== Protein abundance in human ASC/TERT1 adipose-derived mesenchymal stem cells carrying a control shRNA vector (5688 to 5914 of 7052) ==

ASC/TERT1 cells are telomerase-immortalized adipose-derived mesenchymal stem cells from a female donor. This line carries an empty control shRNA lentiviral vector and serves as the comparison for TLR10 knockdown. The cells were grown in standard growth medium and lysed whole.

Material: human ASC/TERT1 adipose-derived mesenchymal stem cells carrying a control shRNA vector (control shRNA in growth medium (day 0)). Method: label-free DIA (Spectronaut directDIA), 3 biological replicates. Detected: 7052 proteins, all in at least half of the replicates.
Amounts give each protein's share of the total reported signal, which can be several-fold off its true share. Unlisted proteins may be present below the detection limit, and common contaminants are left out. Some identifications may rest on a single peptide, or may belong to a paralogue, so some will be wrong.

Rank	Gene	Amount (ppm)	Detected in
5688	CCDC59	4.7	3/3
5689	SDAD1	4.7	3/3
5690	MRPL51	4.7	3/3
5691	MED18	4.7	3/3
5692	SPATA13	4.7	3/3
5693	PMM1	4.7	2/3
5694	TNRC18	4.7	3/3
5695	CCDC12	4.7	3/3
5696	IL10RB	4.7	3/3
5697	RNF25	4.7	3/3
5698	ABCB8	4.6	3/3
5699	ZNF451	4.6	3/3
5700	CD55	4.6	3/3
5701	GOLGA7	4.6	3/3
5702	LENG8	4.6	3/3
5703	SREK1IP1	4.6	3/3
5704	SOS1	4.6	3/3
5705	PRR14	4.6	3/3
5706	PIK3CB	4.6	3/3
5707	FASTKD5	4.6	3/3
5708	NCAPG	4.6	3/3
5709	KATNB1	4.6	3/3
5710	HEATR6	4.6	3/3
5711	NMRK1	4.6	2/3
5712	DTNA	4.6	3/3
5713	NFAT5	4.6	3/3
5714	PHF2	4.6	3/3
5715	CINP	4.6	3/3
5716	RAB28	4.6	3/3
5717	SUPT7L	4.6	3/3
5718	DRC7	4.6	3/3
5719	KLHL36	4.6	3/3
5720	PABIR1	4.6	3/3
5721	LTBP1	4.6	3/3
5722	CRISPLD2	4.6	2/3
5723	UQCC3	4.6	3/3
5724	APBB2	4.6	3/3
5725	ZCCHC3	4.6	3/3
5726	KCTD10	4.6	3/3
5727	NSUN5	4.6	3/3
5728	PLIN4	4.6	2/3
5729	MED10	4.6	2/3
5730	MIB2	4.6	3/3
5731	XPO6	4.6	3/3
5732	RETREG3	4.6	3/3
5733	AMACR	4.6	3/3
5734	PI4KB	4.5	3/3
5735	THBS2	4.5	3/3
5736	ERCC1	4.5	3/3
5737	TCAF1	4.5	3/3
5738	EXPH5	4.5	3/3
5739	ACTN2	4.5	3/3
5740	ZNF687	4.5	3/3
5741	KLHL42	4.5	3/3
5742	HDAC5	4.5	3/3
5743	ADAM5	4.5	3/3
5744	ZNF503	4.5	3/3
5745	PHACTR4	4.5	3/3
5746	MAP7D3	4.5	3/3
5747	TRAF6	4.5	3/3
5748	MFSD10	4.5	3/3
5749	BRD3	4.5	3/3
5750	DHX32	4.5	3/3
5751	LRRC20	4.5	3/3
5752	WARS2	4.5	3/3
5753	EPB41L1	4.5	3/3
5754	SNX30	4.5	2/3
5755	PITPNC1	4.5	3/3
5756	C1GALT1C1	4.5	3/3
5757	FIG4	4.5	3/3
5758	PARD3	4.5	3/3
5759	NEGR1	4.5	3/3
5760	CEP20	4.4	3/3
5761	HECW2	4.4	2/3
5762	COA4	4.4	3/3
5763	PRMT9	4.4	3/3
5764	ZNF830	4.4	3/3
5765	ARFRP1	4.4	3/3
5766	HYI	4.4	3/3
5767	FAT1	4.4	3/3
5768	CTU2	4.4	3/3
5769	NDUFAF5	4.4	3/3
5770	ZNF281	4.4	3/3
5771	KAT14	4.4	3/3
5772	BOLA3	4.4	3/3
5773	GIMAP4	4.4	3/3
5774	ENPP2	4.4	3/3
5775	VPS13D	4.4	3/3
5776	NFX1	4.4	3/3
5777	SLC16A7	4.4	3/3
5778	WDFY2	4.4	3/3
5779	SH2D4A	4.4	3/3
5780	SUMO2	4.4	3/3
5781	ZBTB38	4.4	3/3
5782	DNAJC21	4.4	3/3
5783	MTIF3	4.4	3/3
5784	TCTN3	4.4	3/3
5785	COA7	4.4	3/3
5786	RGS20	4.4	3/3
5787	SDR39U1	4.4	3/3
5788	EED	4.4	3/3
5789	MAU2	4.4	3/3
5790	PDZD2	4.4	2/3
5791	SLC38A10	4.4	3/3
5792	SNCA	4.4	3/3
5793	POLR3C	4.4	3/3
5794	ATP6AP2	4.4	3/3
5795	POP7	4.4	3/3
5796	RBL2	4.4	3/3
5797	TMEM192	4.4	3/3
5798	DSCAML1	4.4	2/3
5799	PRORP	4.4	3/3
5800	PXDC1	4.4	3/3
5801	VGLL4	4.4	3/3
5802	SPAST	4.4	3/3
5803	RNASEH2C	4.4	3/3
5804	CISD2	4.4	3/3
5805	CDA	4.4	3/3
5806	MCUB	4.4	3/3
5807	C18orf32	4.4	3/3
5808	ERAL1	4.3	3/3
5809	TMEM63A	4.3	3/3
5810	FCHSD1	4.3	3/3
5811	MORF4L2	4.3	3/3
5812	CDIN1	4.3	2/3
5813	SEPTIN6	4.3	3/3
5814	DDX60L	4.3	3/3
5815	RRM2	4.3	2/3
5816	FCF1	4.3	3/3
5817	DENND5A	4.3	3/3
5818	FAM118B	4.3	3/3
5819	RNF170	4.3	3/3
5820	ELF1	4.3	3/3
5821	ZFYVE21	4.3	3/3
5822	TREX1	4.3	3/3
5823	TAF9	4.3	3/3
5824	TMEM65	4.3	3/3
5825	DDX55	4.3	3/3
5826	MPPE1	4.3	3/3
5827	TBPL1	4.3	3/3
5828	ANKRD13D	4.3	3/3
5829	MED29	4.3	3/3
5830	AGO4	4.3	2/3
5831	INTS12	4.3	3/3
5832	MAPK1IP1L	4.3	3/3
5833	SUGCT	4.3	2/3
5834	LRRC8C	4.3	3/3
5835	BRMS1L	4.3	3/3
5836	EIF4EBP2	4.3	3/3
5837	SPINDOC	4.3	3/3
5838	MRTFA	4.3	2/3
5839	ACTR5	4.3	3/3
5840	RAB35	4.3	3/3
5841	DDX10	4.3	3/3
5842	FAM8A1	4.3	3/3
5843	EP400	4.2	3/3
5844	KAT7	4.2	3/3
5845	KIAA0513	4.2	3/3
5846	RP9	4.2	3/3
5847	TRNAU1AP	4.2	3/3
5848	SDSL	4.2	3/3
5849	DHRS7B	4.2	3/3
5850	VLDLR	4.2	3/3
5851	HEYL	4.2	3/3
5852	SPNS1	4.2	3/3
5853	SOCS5	4.2	3/3
5854	ESCO1	4.2	3/3
5855	DSE	4.2	3/3
5856	INPP4A	4.2	3/3
5857	POLR2L	4.2	3/3
5858	SRPK1	4.2	3/3
5859	NRXN2	4.2	3/3
5860	FGFR1OP2	4.2	3/3
5861	RASAL2	4.2	3/3
5862	TADA1	4.2	3/3
5863	NAALADL2	4.2	3/3
5864	DMAC2L	4.2	3/3
5865	SEMA3C	4.2	3/3
5866	IFT57	4.2	3/3
5867	DPYSL4	4.2	3/3
5868	MTMR1	4.2	3/3
5869	COIL	4.2	3/3
5870	ARHGAP26	4.2	3/3
5871	PAM	4.2	3/3
5872	TAMM41	4.1	3/3
5873	MED30	4.1	3/3
5874	RNF185	4.1	2/3
5875	DHX35	4.1	3/3
5876	SPATA18	4.1	3/3
5877	LHFPL6	4.1	3/3
5878	INTS10	4.1	3/3
5879	RALGAPB	4.1	3/3
5880	SLC24A1	4.1	2/3
5881	ATP6V1E2	4.1	3/3
5882	COLEC12	4.1	3/3
5883	RPUSD1	4.1	2/3
5884	PFKFB3	4.1	3/3
5885	DVL1	4.1	3/3
5886	PBX1	4.1	3/3
5887	SLC38A9	4.1	3/3
5888	TTC13	4.1	3/3
5889	ITFG2	4.1	2/3
5890	VPS54	4.1	3/3
5891	NCOA4	4.1	3/3
5892	MAN1A2	4.1	3/3
5893	XPC	4.1	3/3
5894	LMO4	4.1	3/3
5895	LATS1	4.1	3/3
5896	NOM1	4.1	3/3
5897	CENPC	4.1	3/3
5898	RAB6B	4.1	3/3
5899	ATP11A	4.1	3/3
5900	TOR3A	4.1	3/3
5901	MED11	4	3/3
5902	IFT81	4	3/3
5903	DHRSX	4	2/3
5904	TGFBI	4	3/3
5905	CACUL1	4	3/3
5906	LARP1B	4	3/3
5907	RAPGEF2	4	3/3
5908	ABCB10	4	3/3
5909	ULK1	4	2/3
5910	KDSR	4	3/3
5911	VSTM2L	4	3/3
5912	ATG2A	4	3/3
5913	GID4	4	3/3
5914	AMFR	4	3/3